## At2g45520 (Coiled-coil protein), Arabidopsis thaliana [AT2G45520]

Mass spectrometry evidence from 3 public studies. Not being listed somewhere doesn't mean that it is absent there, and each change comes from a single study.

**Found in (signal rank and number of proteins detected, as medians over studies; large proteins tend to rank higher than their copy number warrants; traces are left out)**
- seedling	#4300 of 6800 (1 study)
- whole plant	#5800 of 10000 (1 study)

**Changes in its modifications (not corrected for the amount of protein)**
- S76 and/or S81 phosphorylation (AT2G45520): phosphate vs phosphate-starved, in Arabidopsis thaliana suspension cell cultures: 6.3-fold higher (n=4)
- T74 phosphorylation (AT2G45520): phosphate vs phosphate-starved, in Arabidopsis thaliana suspension cell cultures: 13-fold higher (n=4)